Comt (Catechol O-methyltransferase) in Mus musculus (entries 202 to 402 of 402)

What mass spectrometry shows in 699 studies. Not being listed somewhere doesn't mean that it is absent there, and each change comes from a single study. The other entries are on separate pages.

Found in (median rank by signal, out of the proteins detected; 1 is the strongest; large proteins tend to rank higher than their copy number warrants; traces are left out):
Hepa 1-6 cells; no. 2300 of 6100 (2 studies, 1600 to 2900)
mammary tumor cells; no. 1500 of 2800 (2 studies, 1400 to 1600)
olfactory bulb; no. 2000 of 4800 (2 studies, 1800 to 2200)
MH22a cells; no. 2300 of 6300 (1 study)
Neuro-2a cells; no. 2400 of 6900 (3 studies, 2000 to 2500)
hippocampus; no. 2000 of 4900 (30 studies, middle half 1600 to 2400)
N9 microglia; no. 2300 of 6300 (1 study)
TtT/GF cells; no. 1300 of 2000 (1 study)
skin; no. 1500 of 2700 (3 studies, 1300 to 1600)
cytotoxic T cells; no. 2400 of 6600 (5 studies, 1500 to 2900)
back skin; no. 1800 of 3600 (1 study)
embryo head; no. 2600 of 7400 (1 study)
hypothalamus; no. 2400 of 6200 (6 studies, 1600 to 3900)
tendon; no. 1900 of 3600 (1 study)
neural stem cells; no. 2500 of 6500 (2 studies, 2100 to 3000)
calvaria; no. 2100 of 4600 (1 study)
embryonic cerebral cortex; no. 2500 of 6200 (2 studies, 2000 to 3000)
forearm bone; no. 2500 of 6400 (1 study)
preMegE bone marrow progenitors; no. 2100 of 4200 (1 study)
lung neutrophils; no. 2100 of 4200 (1 study)
spinal cord neural stem cells; no. 2400 of 5400 (1 study)
pelvis; no. 2500 of 6100 (1 study)
lens fiber cells; no. 1600 of 2300 (1 study)
prefrontal cortex; no. 2500 of 5600 (4 studies, 1700 to 2600)
femur; no. 2600 of 6200 (1 study)
circle of Willis; no. 2100 of 4000 (1 study)
kidney medullary cells; no. 2200 of 4200 (1 study)
blood progenitor cells; no. 3100 of 8300 (1 study)
bone marrow monocytes; no. 2200 of 4100 (1 study)
synovial fluid cells; no. 1900 of 3100 (1 study)
Hoxb8-FL cells; no. 1800 of 2600 (1 study)
neocortex; no. 2500 of 5100 (1 study)
Pfa1 embryonic fibroblasts; no. 1800 of 2800 (1 study)
osteoclasts; no. 2000 of 3400 (1 study)
cerebral cortex; no. 2500 of 5000 (13 studies, middle half 2100 to 2700)
kidney glomerulus; no. 3300 of 8800 (1 study)
cortical neurons; no. 2600 of 5500 (7 studies, 2200 to 4900)
lung adenocarcinoma cells; no. 2700 of 5500 (1 study)
dentate gyrus granule cell layer; no. 2200 of 3700 (1 study)
3T3-L1 adipocytes; no. 2000 of 3000 (1 study)
E0771 cells; no. 2800 of 6000 (1 study)
Pfa1 cells; no. 2300 of 4100 (1 study)
Ba/F3 cells; no. 2600 of 4900 (3 studies, 1600 to 2800)
T-cell blasts; no. 2400 of 4100 (1 study)
blood basophils; no. 2300 of 3700 (1 study)
NSC-34 cells; no. 3000 of 6300 (1 study)
spermatogonia; no. 3200 of 7300 (1 study)
bone marrow neutrophils; no. 2500 of 4100 (2 studies, 2400 to 2500)
activated splenocytes; no. 2700 of 5000 (1 study)
alveolar type 2 cells; no. 2400 of 3700 (1 study)
anterior presomitic mesoderm; no. 3300 of 7500 (1 study)
bone marrow pro/pre-B cells; no. 2500 of 4200 (1 study)
cultured hippocampal neurons; no. 2600 of 4400 (1 study)
mammary xenograft tumor (Homo sapiens with Mus musculus); no. 3600 of 8100 (1 study)
lymph node T cells; no. 3400 of 7000 (1 study)
spleen B cells; no. 3100 of 5900 (2 studies, 2600 to 3600)
somites; no. 3600 of 7500 (1 study)
Th2 cells; no. 3500 of 7200 (2 studies, 2900 to 4000)
embryonic stem cells; no. 3300 of 6600 (10 studies, middle half 2600 to 3600)
B cells; no. 3400 of 6800 (2 studies, 2900 to 4000)
hippocampal CA pyramidal cell layer; no. 2600 of 3800 (1 study)
marginal zone B cells; no. 2900 of 4900 (1 study)
splenic marginal zone B cells; no. 2900 of 4900 (1 study)
colon epithelium (Mus musculus with Citrobacter rodentium); no. 3400 of 6300 (1 study)
blastocyst; no. 2900 of 4400 (3 studies, 1900 to 3000)
pancreatic epithelial cells; no. 3200 of 5400 (1 study)
posterior presomitic mesoderm; no. 3900 of 7400 (1 study)
naive CD4+ T cells; no. 3100 of 4500 (1 study)
pluripotent stem cells; no. 3800 of 7000 (1 study)
hepatoma cells; no. 4300 of 8600 (1 study)
spermatocytes; no. 3800 of 7000 (1 study)
forebrain; no. 4000 of 7600 (1 study)
ML-1 cells; no. 4100 of 7000 (1 study)
round spermatids; no. 3700 of 5200 (1 study)

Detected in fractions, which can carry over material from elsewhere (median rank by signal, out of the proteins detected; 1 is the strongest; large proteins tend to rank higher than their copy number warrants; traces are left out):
liver, cytoplasm; no. 300 of 6600 (1 study)
liver, membranes; no. 310 of 3500 (1 study)
liver, post-nuclear supernatant; no. 440 of 3800 (1 study)
liver, extracellular vesicles; no. 270 of 1400 (1 study)
brain microvessels, microvascular fragments; no. 690 of 9100 (1 study)
liver, mitochondria; no. 350 of 2200 (5 studies, 170 to 410)
liver, nucleus; no. 460 of 2800 (1 study)
mesothelial cells, membranes; no. 690 of 6000 (1 study)
liver, extracellular matrix; no. 480 of 2800 (1 study)
heart, membranes; no. 650 of 4900 (1 study)
intestine, integral membranes; no. 410 of 1900 (1 study)
gonadal white adipocytes, culture medium; no. 830 of 6900 (1 study)
C2C12 cells, cytoplasm; no. 840 of 6900 (1 study)
gastrocnemius muscle, soluble fraction; no. 710 of 4300 (1 study)
liver, nuclear extract; no. 890 of 6500 (1 study)
primary hepatocytes, insoluble fraction; no. 530 of 2200 (1 study)
brown adipocytes, mitochondria; no. 670 of 3200 (1 study)
hepatic stellate cells, membranes; no. 750 of 3900 (1 study)
brain, synaptic vesicles; no. 750 of 3100 (1 study)
small intestinal epithelial cells, membranes; no. 1100 of 6400 (1 study)
cerebral cortex, cytosol; no. 1300 of 8200 (1 study)
hippocampus, cytosol; no. 1300 of 7800 (1 study)
embryonic fibroblasts, membranes; no. 940 of 3700 (1 study)
heart, mitochondria; no. 850 of 3000 (1 study)
bone marrow, cytoplasm; no. 1300 of 7300 (1 study)
cerebral cortex, synaptosomes; no. 1400 of 8100 (1 study)
brown adipose tissue, mitochondria; no. 1100 of 4300 (1 study)
hippocampus, synaptosomes; no. 1500 of 8100 (1 study)
GT1-7 cells, light organelle pellet; no. 980 of 3500 (1 study)
bone marrow, membranes; no. 1500 of 8500 (1 study)
kidney, nuclear extract; no. 1400 of 7200 (1 study)
cortical neuron neurites, neurites; no. 1100 of 4500 (1 study)
cortical neuron soma, soma; no. 1300 of 5800 (1 study)

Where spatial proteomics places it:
endoplasmic reticulum and golgi apparatus (UniProt gives cytoplasm and cell membrane); E14TG2a cells
endoplasmic reticulum (UniProt gives cytoplasm and cell membrane); cortical neurons

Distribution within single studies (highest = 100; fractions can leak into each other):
mesangial cells 100, glomerular endothelial cells 54, podocytes 42
liver 100, kidney 35, heart 31, skeletal muscle 31, down to spleen 23
liver 100, kidney 13, brain 8
kidney 100, lung 99, spleen 21, thymus 17
microglia 100, cultured microglia 49, BV-2 cells 39
liver 100, kidney 20, brain 11
liver 100, gonadal adipose tissue 64, kidney 62, heart 52, down to brain 16
sciatic nerve 100, dorsal root ganglion 67, paw skin 64, dorsal spinal cord 23
fractions of neural stem cells: cytosol 100, whole 76, nucleus 46
fractions of 4T1 cells: 2800 g pellet 100, blebbisomes 83, large extracellular vesicles 72, small extracellular vesicles 31, down to motile vesicles 8

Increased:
trametinib plus nintedanib (3 days) vs untreated, in secreted proteins in concentrated culture supernatant of mouse 9091 pancreatic cancer cells: 1.9-fold (n=3)
obese vs lean mice, ultracentrifugation-isolated AdEVs, in adipocyte-derived extracellular vesicles from epididymal white adipose tissue of male C57BL/6J mice, isolated by ultracentrifugation: 1.5-fold (n=4)
blastocyst vs full-grown oocyte, in blastocysts from C57BL/6J female x PWK/PhJ male mice, cultured in vitro from 8-cell embryos vs full-grown oocytes of C57BL/6J female mice: quantified only in Blastocyst (n=2)
CD3/CD28 stimulation for 48 h vs not stimulated, Foxk1 knockout, in CD8+ T cells from wild-type mice: 1.7-fold (n=4)
heterozygous Chchd10 mutant knock-in vs wild type, in heart tissue of mice: 1.7-fold (n=4)
cardiac-specific Cox10 knockout vs wild type, in heart of young mice: 1.8-fold (n=5)
Barth syndrome model vs wild type, both given solvent, in heart tissue of mice: 4-fold (n=3)
AAV wild-type Rbm20 vs PBS, in wild-type mice, in hearts of mice: 1.5-fold (n=4)
Alpk3 W1538X mutant (control AAV9) vs wild type, in hearts of adult C57BL/6J mice: 1.6-fold (n=5)
4 weeks vs 1 week of age, in kidney of C57BL/6J mice: 1.7-fold (n=10)
high-fat diet and L-NAME vs standard chow diet, in left ventricle of adult mice: 1.6-fold (n=5)
high-fat diet, L-NAME and chronic hypoxia vs standard chow diet, in left ventricle of adult mice: 1.8-fold (n=5)
NPLC0393 vs no NPLC0393, both with CCl4, in liver of male C57BL/6 mice: 1.6-fold (n=3)
HPRT1 DsiRNA lipid nanoparticles vs no lipid nanoparticles, wild type, in liver of mice: 1.5-fold (n=3)
4 weeks vs 1 week of age, in liver of C57BL/6J mice: 2.6-fold (n=10)
tirapazamine-resistant subline (kept in 5 µM tirapazamine) vs parental line, in mouse MH22a hepatoma cells: 1.3-fold (n=3)
cold (5 °C) vs thermoneutral (30 °C), 3 weeks, in subcutaneous white adipose tissue of male C57BL/6J mice: 2.2-fold (n=5)
human aromatase overexpression (AROM+) vs wild type, in testis of 11-month-old male mice: 2.4-fold (n=3)
NHWD870 (4 mg/kg, 3 weeks) vs untreated, in testis of six-week-old male C57 mice: 1.3-fold (n=3)
5% protein vs 20% protein diet, both high-carbohydrate, wild type, in white adipose tissue of mice: 1.7-fold (n=4)

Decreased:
high-fat diet vs normal chow diet, in interscapular brown adipose tissue of mice: 1.5-fold (n=4)
12 weeks high-fat diet vs chow diet, in wild type, in brown adipose tissue of mice: 2.2-fold (n=4)
DSS colitis day 10 vs healthy, in decellularized extracellular matrix of colon from mice: 1.6-fold (n=5)
DSS colitis day 38 vs healthy, in decellularized extracellular matrix of colon from mice: 1.7-fold (n=5)
DSS colitis day 80 vs healthy, in decellularized extracellular matrix of colon from mice: 2.2-fold (n=5)
wild-type C. rodentium-attached cells (6 dpi) vs uninfected, in EpCAM+ colonic epithelial cells sorted from distal colon of C57BL/6 mice: 1.5-fold (n=3)
CRM12 C. rodentium-attached cells (6 dpi) vs uninfected, in EpCAM+ colonic epithelial cells sorted from distal colon of C57BL/6 mice: 1.4-fold (n=3)
48 h of epiblast-like cell induction vs untreated, in mouse embryonic stem cells (E14TG2a) differentiated towards epiblast-like cells: 1.5-fold (n=4)
epiblast-like stem cells (72 h) vs 2iL ground state, in mouse E14Tg2a embryonic stem cells: quantified only in 2iL ground state (n=3)
2iL to serum/LIF for 7 days vs 2iL, in mouse E14Tg2a embryonic stem cells: quantified only in 2iL ground state (n=3)
XO vs XX wild type, in female 1.8 XX mouse embryonic stem cells: quantified only in XX wild type (n=6)
4 weeks high-fat diet then 4 weeks chow vs 8 weeks regular chow, in epididymal visceral white adipose tissue of mice: 3.1-fold (n=5)
Pam3CSK4 (100 ng/mL, 6 h) vs untreated, in immortalized bone-marrow-derived macrophages from mice: 1.7-fold (n=3)
extracellular Kdo2-lipid A (1 ng/mL, 24 h) vs untreated, in immortalized bone-marrow-derived macrophages from mice: 1.7-fold (n=3)
transfected Kdo2-lipid A (1 ng/mL, 24 h) vs untreated, in immortalized bone-marrow-derived macrophages from mice: 1.7-fold (n=3)
Pam3CSK4 priming then transfected Kdo2-lipid A vs untreated, in immortalized bone-marrow-derived macrophages from mice: 1.9-fold (n=3)
Pam3CSK4 priming then transfected lipid IVa vs untreated, in immortalized bone-marrow-derived macrophages from mice: 1.7-fold (n=3)
LPS (6 h) vs untreated, in immortalized mouse macrophages (wild type): 1.7-fold (n=3)
LPS (24 h) vs untreated, in immortalized mouse macrophages (wild type): 1.7-fold (n=3)
LPS (24 h) vs untreated, in MARCKS knockout cells, in immortalized mouse macrophages with CRISPR MARCKS knockout: 1.5-fold (n=3)
wild-type Citrobacter rodentium infection vs uninfected, in intestinal epithelial cells isolated from the colon of mice: 1.4-fold (n=2)
Coxiella burnetii infection vs uninfected, in extracellular vesicles from J774 mouse macrophage cultures: 2.2-fold
unilateral ureteral obstruction vs sham operation, in kidney of adult mice: 1.6-fold (n=5)
postnatal day 30 vs postnatal day 1, wild type, in whole lenses of postnatal day 30 C57BL/6J mice vs whole lenses of postnatal day 1 C57BL/6J mice: 1.5-fold (n=3)
DEN-induced tumor vs saline-treated liver, in mitochondria isolated from liver of adult C3H/HeJ mice: 2.1-fold (n=8)
DEN-induced tumor vs nontumor tissue of DEN-treated mice, in mitochondria isolated from liver of adult C3H/HeJ mice: 2.1-fold (n=9)
CDAHFD vs regular chow, in liver of mice: 2.1-fold (n=6)
CCl4 vs olive oil control, in liver of male C57BL/6 mice: 1.8-fold (n=3)
MYC-driven hepatocellular carcinoma (MYC on) vs normal liver (MYC off), in liver of LAP-tTA/tetO-MYC mice: 2-fold (n=9)
liver-specific Lonp1 knockout vs wild type, in liver of mice: 3-fold (n=3)
long-acting glucagon analogue vs vehicle, chow diet, in liver of mice: 2.8-fold (n=4)
IFN-γ and LPS (24 h) vs untreated, in mouse RAW264.7 macrophage cell line: 2.3-fold (n=3, technical repeats)

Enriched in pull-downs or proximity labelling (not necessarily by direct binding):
astrocyte TurboID pull-down vs tdTomato control pull-down, both PBS-injected, in streptavidin pull-downs of biotinylated proteins from cortex of adult mice with astrocyte-specific AAV expression: 5.3-fold (n=3)
astrocyte TurboID pull-down vs tdTomato control pull-down, both LPS-injected, in streptavidin pull-downs of biotinylated proteins from cortex of adult mice with astrocyte-specific AAV expression: 9.8-fold (n=3)
astrocyte TurboID endfoot pull-down vs tdTomato control pull-down, both LPS-injected, in streptavidin pull-downs of biotinylated proteins from isolated cortical blood vessels of adult mice with astrocyte-specific AAV expression: quantified only in TurboID LPS (n=3)
10 µM sterculic acid vs vehicle, both after 100 ng/mL LPS for 24 h, in streptavidin pull-downs of biotin-tetrazine clicked proteins from mouse DC2.4 dendritic cells: 2.2-fold (n=3)
MCM2-TurboID pull-down vs control, in streptavidin pull-downs of biotinylated proteins from S-phase synchronized mouse NIH3T3 cells: quantified only in MCM2 (n=2)
neurofascin-155-TurboID proximity labelling vs no-TurboID control, in streptavidin pull-downs from sternocleidomastoid muscle of biotin-injected mice: quantified only in Nfasc-TurboID (n=2)

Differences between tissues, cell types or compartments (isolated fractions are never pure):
MoVes vs small EVs, in extracellular vesicles from mouse 4T1 breast cancer cells: 2.9-fold lower (n=3)
MoVes vs large EVs, in extracellular vesicles from mouse 4T1 breast cancer cells: 9.1-fold lower (n=3)
brain capillary fraction vs whole brain lysate, in Mus musculus: 1.7-fold higher (n=4)
isolated brain endothelial cells vs full brain tissue, in Mus musculus: 1.5-fold higher (n=4)
GFP-positive interneurons vs GFP-negative cells, both from sham mice, in Mus musculus: 1.6-fold lower (n=6)
GFP-positive interneurons vs GFP-negative cells, both sham, in Mus musculus: 1.8-fold lower (n=6)
dorsal spinal cord vs dorsal root ganglia, in Mus musculus: 2.8-fold lower (n=6)
kidney vs brain, in Mus musculus: 1.6-fold higher (n=2)
kidney vs brain, in Mus musculus: 1.8-fold higher (n=2)
kidney vs liver, ZT4, in Mus musculus nuclear extract: 1.9-fold lower (n=3)
kidney vs liver, ZT7, in Mus musculus nuclear extract: 2.6-fold lower (n=3)
kidney vs liver, ZT10, in Mus musculus nuclear extract: 4.9-fold lower (n=3)
liver vs kidney, in Mus musculus: 2.6-fold higher (n=4)
liver vs brain, in Mus musculus: 13-fold higher (n=2)
pericentric heterochromatin vs whole nuclei, liver, in Mus musculus liver: 15-fold lower (n=3)
liver vs brain, in Mus musculus: 9.1-fold higher (n=2)
lung vs liver, in Mus musculus membranes: 1.8-fold lower (n=3)
lung vs liver, ZT7, in Mus musculus nuclear extract: 4.4-fold lower (n=3)
lung vs liver, ZT10, in Mus musculus nuclear extract: 9.9-fold lower (n=3)
mesangial cells vs endothelial cells, in Mus musculus: 1.8-fold higher (n=5)
nucleus vs cytosol, in mouse neural stem cells: 2.1-fold lower (n=4)
TIS vs parental cell lysate, in Mus musculus T-cell blasts: 5.3-fold lower (n=3)

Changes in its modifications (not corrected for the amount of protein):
K264 ubiquitination (K-ε-GG remnant) (O88587): high-fat diet vs low-fat diet, in liver of mice: 2.4-fold lower (n=5)
S261 phosphorylation (O88587): dexamethasone vs untreated, both insulin-stimulated, in mouse 3T3-L1 adipocytes differentiated in culture: 1.5-fold lower (n=4)